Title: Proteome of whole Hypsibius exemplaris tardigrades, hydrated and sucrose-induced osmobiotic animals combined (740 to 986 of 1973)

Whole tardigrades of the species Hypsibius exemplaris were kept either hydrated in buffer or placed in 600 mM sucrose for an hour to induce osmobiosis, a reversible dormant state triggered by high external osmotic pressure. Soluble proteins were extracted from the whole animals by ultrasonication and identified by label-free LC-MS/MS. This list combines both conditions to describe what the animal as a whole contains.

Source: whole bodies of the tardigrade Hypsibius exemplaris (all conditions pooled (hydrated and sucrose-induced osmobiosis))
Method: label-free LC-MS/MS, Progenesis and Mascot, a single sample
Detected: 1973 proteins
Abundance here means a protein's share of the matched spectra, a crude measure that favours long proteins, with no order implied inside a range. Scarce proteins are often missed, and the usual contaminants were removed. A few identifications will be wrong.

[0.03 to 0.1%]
A0A0U3ABK6 (Putative SPARC-related modular calcium-binding protein 1); BV898_00036 (IgA FC receptor); BV898_00054 (Uncharacterized protein); BV898_00067 (Ornithine aminotransferase); BV898_00070 (Signal peptidase complex catalytic subunit SEC11); BV898_00114 (Putative Malectin); BV898_00245 (CTP synthase); BV898_00424 (DHHA2 domain-containing protein); BV898_00444 (Protein SEC13 homolog); BV898_00560 (Putative inositol monophosphatase 3); BV898_00590 (UDP-glucuronosyltransferase); BV898_00801 (Aldehyde dehydrogenase family 8 member A1); BV898_00815 (ER membrane protein complex subunit 2); BV898_00836 (Putative Barrier-to-autointegration factor B); BV898_01000 (Oxysterol-binding protein 1); BV898_01053 (AFG3-like protein 2).
BV898_01097 (Putative Very-long-chain 3-oxoacyl-CoA reductase); BV898_01249 (TOM1-like protein 2); BV898_01322 (PepSY_like domain-containing protein); BV898_01435 (Dolichol-phosphate mannosyltransferase subunit 1); BV898_01499 (Putative LDLR chaperone boca); BV898_01543 (DnaJ-like protein subfamily A member 1); BV898_01618 (Ubiquitin-like-conjugating enzyme ATG3); BV898_01660 (Dymeclin); BV898_01786 (Endoplasmic reticulum transmembrane protein); BV898_01822 (40S ribosomal protein S27); BV898_01826 (Peroxiredoxin-1); BV898_01855 (ADP-ribosylation factor-like protein 8A); BV898_02031 (Ras-related protein Rab6); BV898_02231 (Alpha-soluble NSF attachment protein); BV898_02269 (Polypeptide N-acetylgalactosaminyltransferase 11); BV898_02285 (Metastasis-associated protein MTA3).
BV898_02392 (Cytochrome c oxidase subunit 4); BV898_02496 (UPAR/Ly6 domain-containing protein); BV898_02519 (Putative Nuclear receptor 2C2-associated protein); BV898_02813 (Macrophage mannose receptor 1); BV898_02815 (LysM domain-containing protein); BV898_02874 (Putative ATP synthase subunit delta, mitochondrial); BV898_03001 (UV excision repair protein RAD23); BV898_03157 (Multidrug resistance protein 1); BV898_03296 (ZP domain-containing protein); BV898_03297 (ZP domain-containing protein); BV898_03323 (ATPase ASNA1 homolog); BV898_03324 (GLOBIN domain-containing protein); BV898_03337 (G_PROTEIN_RECEP_F1_2 domain-containing protein); BV898_03576 (Fumarylacetoacetase); BV898_03601 (Translocon-associated protein subunit delta); BV898_03607 (GDP-L-fucose synthase).
BV898_03772 (Ras-related protein Rab-35); BV898_03836 (PB1 domain-containing protein); BV898_03845 (Tetraspanin); BV898_03923 (Putative General stress protein 69); BV898_03950 (Mannose-6-phosphate isomerase); BV898_04032 (Unconventional myosin-Ic); BV898_04120 (Epidermal retinol dehydrogenase 2); BV898_04133 (Dehydrogenase/reductase SDR family member 1); BV898_04364 (Actin-like protein 6A); BV898_04386 (2-oxoisovalerate dehydrogenase subunit alpha); BV898_04400 (Proteasome subunit alpha type); BV898_04444 (Secreted protein); BV898_04472 (Putative Nose resistant to fluoxetine protein 6); BV898_04540 (Glycine N-acyltransferase-like protein); BV898_04637 (NudC domain-containing protein 1); BV898_04657 (Putative Prostaglandin F synthase).
BV898_04773 (Putative Co-chaperone protein daf-41); BV898_04822 (Mitochondrial carnitine/acylcarnitine carrier protein); BV898_04823 (Actin-related protein 2/3 complex subunit 4); BV898_04922 (Ribosomal protein L19); BV898_05092 (Acylamino-acid-releasing enzyme); BV898_05111 (LIM zinc-binding domain-containing protein); BV898_05449 (Casein kinase I isoform alpha); BV898_05512 (Sorting nexin-6); BV898_05577 (V-type proton ATPase subunit D); BV898_05727 (Xaa-Pro aminopeptidase 1); BV898_06106 (Secreted protein); BV898_06169 (NADH dehydrogenase [ubiquinone] flavoprotein 1, mitochondrial); BV898_06339 (Vacuolar protein sorting-associated protein 26B); BV898_06375 (Quinone oxidoreductase); BV898_06447 (Methyltransf_25 domain-containing protein); BV898_06527 (Nesprin-1).
BV898_06541 (Chitin-binding type-2 domain-containing protein); BV898_06624 (Transcriptional enhancer factor TEF-1); BV898_06685 (Manganese-transporting ATPase 13A1); BV898_06984 (Putative Serine protease 30); BV898_06996 (Putative RNA-binding protein 15B); BV898_07023 (Vacuolar protein sorting-associated protein 4B); BV898_07055 (Putative Dehydrogenase/reductase SDR family member 11); BV898_07072 (HMG box domain-containing protein); BV898_07078 (Complex I-49kD); BV898_07085 (Glycogen synthase kinase-3 beta); BV898_07170 (cGMP-dependent protein kinase); BV898_07190 (Lipopolysaccharide-responsive and beige-like anchor protein); BV898_07207 (Putative Ubiquinone biosynthesis O-methyltransferase); BV898_07332 (Putative Epididymal secretory protein E1); BV898_07371 (Peptidase S1 domain-containing protein); BV898_07418 (Chitin-binding type-2 domain-containing protein).
BV898_07455 (5'-AMP-activated protein kinase subunit gamma-2); BV898_07554 (Putative Sulfotransferase family cytosolic 1B member 1); BV898_07563 (C-terminal-binding protein); BV898_07598 (Putative Testicular acid phosphatase-like protein); BV898_07697 (Adenylate kinase isoenzyme 1); BV898_07709 (SHSP domain-containing protein); BV898_07847 (Putative Chloride intracellular channel exc-4); BV898_08002 (Heterogeneous nuclear ribonucleoprotein A1, A2/B1-like protein); BV898_08110 (DnaJ-like protein subfamily C member 13); BV898_08141 (Ras-like protein 2); BV898_08153 (Chitin-binding type-2 domain-containing protein); BV898_08479 (DBH-like monooxygenase protein 1); BV898_08605 (Putative Cytosine deaminase); BV898_08649 (Putative Vesicle-associated membrane protein-associated protein A); BV898_08668 (Peroxiredoxin-2); BV898_08768 (Putative Isochorismatase domain-containing protein 1).
BV898_08786 (Cathepsin L); BV898_08971 (Oxoglutarate dehydrogenase (succinyl-transferring)); BV898_09249 (Adenine phosphoribosyltransferase); BV898_09369 (Alpha-mannosidase); BV898_09416 (Putative 2-oxoglutarate dehydrogenase E1 component DHKTD1, mitochondrial); BV898_09516 (Purine nucleoside phosphorylase); BV898_09522 (6-phosphofructo-2-kinase/fructose-2, 6-bisphosphatase); BV898_09590 (Diacylglycerol kinase); BV898_09755 (Ribosomal protein L37); BV898_09795 (L-sorbosone dehydrogenase); BV898_09937 (Putative Cytochrome b561); BV898_09944 (Nodal modulator 3); BV898_09986 (Ubiquitin carboxyl-terminal hydrolase); BV898_10043 (Threonine synthase-like 2); BV898_10098 (Beta-galactosidase-1-like protein 2); BV898_10212 (Histone H2A).
BV898_10283 (Isoamyl acetate-hydrolyzing esterase 1 homolog); BV898_10401 (Apoptosis-inducing factor 3); BV898_10415 (Uncharacterized protein); BV898_10677 (Arginase); BV898_11035 (SsDNA binding protein); BV898_11124 (Proteasome subunit beta); BV898_11253 (Putative family 31 glucosidase KIAA1161); BV898_11261 (Putative Neuroligin-4, X-linked); BV898_11319 (Cytochrome b-c1 complex subunit Rieske, mitochondrial); BV898_11425 (Sidoreflexin); BV898_11477 (Trehalase); BV898_11525 (Putative Serine/arginine-rich splicing factor 1A); BV898_11611 (Carboxypeptidase E); BV898_11615 (RNA helicase); BV898_11676 (Sister chromatid cohesion protein PDS5-like protein A); BV898_11893 (Putative Troponin T, skeletal muscle).
BV898_12267 (Palmitoyl-protein hydrolase); BV898_12292 (Glutathione synthetase); BV898_12463 (Putative Rho GDP-dissociation inhibitor 1); BV898_12561 (UPAR/Ly6 domain-containing protein); BV898_12576 (Succinate dehydrogenase [ubiquinone] iron-sulfur subunit, mitochondrial); BV898_12667 (Chitinase-3-like protein 1); BV898_12749 (Putative Troponin I); BV898_12754 (Serine/threonine-protein phosphatase); BV898_12976 (Eukaryotic translation initiation factor 3 subunit K); BV898_13158 (Chitin-binding type-2 domain-containing protein); BV898_13180 (Pantothenate kinase 1); BV898_13267 (Putative Hypoxanthine-guanine phosphoribosyltransferase); BV898_13271 (Dipeptidyl peptidase 4); BV898_13273 (40S ribosomal protein S24); BV898_13646 (Phospholipase A-2-activating protein); BV898_13795 (Ribose-5-phosphate isomerase).
BV898_13859 (Epoxide hydrolase 4); BV898_13946 (Putative Dihydropteridine reductase); BV898_13978 (Myosin heavy chain 95F); BV898_13992 (Endoplasmic reticulum resident protein 44); BV898_14012 (GTP cyclohydrolase 1); COX2 (Cytochrome c oxidase subunit 2); LSM8 (U6 snRNA-associated Sm-like protein LSm8); SRP54 (Signal recognition particle 54 kDa protein).

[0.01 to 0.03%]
BV898_00065 (Endoplasmic reticulum-Golgi intermediate compartment protein 1); BV898_00115 (Dolichyl-diphosphooligosaccharide--protein glycotransferase); BV898_00276 (Vacuolar protein sorting-associated protein 13C); BV898_00528 (Glutathione S-transferase omega); BV898_00701 (Prohibitin); BV898_00870 (Phosphomannomutase); BV898_00909 (Cytosol aminopeptidase); BV898_01074 (Putative Glutathione S-transferase theta-1); BV898_01093 (Conserved secreted protein); BV898_01096 (Dipeptidyl peptidase 3); BV898_01188 (Angiotensin-converting enzyme); BV898_01311 (Serine/threonine-protein phosphatase 6 regulatory subunit 1); BV898_01335 (Putative Eukaryotic translation initiation factor 4E); BV898_01433 (RICIN domain-containing protein).
BV898_01641 (Glyoxalase domain-containing protein 4); BV898_02245 (Twinfilin-2); BV898_02275 (F-actin-capping protein subunit alpha); BV898_02455 (Actin-related protein 2); BV898_02774 (Calcium-activated potassium channel subunit alpha-1); BV898_03502 (Putative Glutathione S-transferase 1); BV898_03694 (V-type proton ATPase subunit G); BV898_03721 (Uncharacterized protein); BV898_03773 (AT hook motif protein); BV898_03826 (Putative 60S ribosomal protein L23a); BV898_03922 (Isopentenyl-diphosphate Delta-isomerase); BV898_04184 (Secreted protein); BV898_04252 (Trifunctional purine biosynthetic protein adenosine-3); BV898_04293 (Carnitine O-palmitoyltransferase 2, mitochondrial).
BV898_04855 (Profilin); BV898_04924 (LYR motif-containing protein 9); BV898_05016 (Fe2OG dioxygenase domain-containing protein); BV898_05065 (Putative Small glutamine-rich tetratricopeptide repeat-containing protein alpha); BV898_05110 (Putative Leupaxin); BV898_05331 (Ig-like domain-containing protein); BV898_05507 (N-acetyltransferase domain-containing protein); BV898_05683 (Putative Calumenin); BV898_06065 (Amino_oxidase domain-containing protein); BV898_06153 (Alpha-glucosidase); BV898_06187 (Chitin-binding type-2 domain-containing protein); BV898_06401 (Leucine-rich repeat-containing protein 47); BV898_06584 (Mitochondrial 2-oxoglutarate/malate carrier protein); BV898_06801 (NADH dehydrogenase [ubiquinone] 1 alpha subcomplex subunit 10, mitochondrial).
BV898_06963 (DUF1963 domain-containing protein); BV898_07062 (Dehydrogenase/reductase SDR family member 11); BV898_07080 (Major facilitator superfamily domain-containing protein 6); BV898_07097 (Splicing factor U2AF subunit); BV898_07340 (Tubulin alpha chain); BV898_07373 (Tetraspanin); BV898_07537 (NADH-cytochrome b5 reductase); BV898_07809 (GMP reductase); BV898_08470 (Canalicular multispecific organic anion transporter 2); BV898_08960 (Putative Malate dehydrogenase); BV898_09055 (Ubiquitin-like modifier-activating enzyme 6); BV898_09110 (Ig-like domain-containing protein); BV898_09204 (Exportin-7); BV898_09213 (Glycine N-methyltransferase).
BV898_09258 (Eukaryotic translation initiation factor 4C); BV898_09261 (Putative Gamma-soluble NSF attachment protein); BV898_09263 (Putative Na(+)/H(+) exchange regulatory cofactor NHE-RF2); BV898_09753 (Late embryogenesis abundant protein D-29-like); BV898_09897 (26S proteasome non-ATPase regulatory subunit 14); BV898_10030 (UDP-glucuronosyltransferase); BV898_10129 (UMP-CMP kinase); BV898_10243 (Transmembrane protein); BV898_10391 (Extracellular matrix protein FRAS1); BV898_10479 (Mitochondrial import inner membrane translocase subunit TIM44); BV898_10547 (ADP/ATP translocase); BV898_10639 (Ubiquitin-like modifier-activating enzyme 5); BV898_10641 (Exportin-2); BV898_10738 (Vesicle-trafficking protein SEC22b).
BV898_10983 (Dihydrolipoamide acetyltransferase component of pyruvate dehydrogenase complex); BV898_11508 (Glycine cleavage system P protein); BV898_11657 (Putative 60S ribosomal protein L24); BV898_11934 (Ubiquitin carboxyl-terminal hydrolase); BV898_12401 (Putative Neural cell adhesion molecule 1); BV898_12523 (Dimethylargininase); BV898_12639 (Phosphoribosyl pyrophosphate synthase-associated protein 2); BV898_13150 (60S ribosomal protein L10); BV898_13272 (NADH dehydrogenase [ubiquinone] flavoprotein 2, mitochondrial).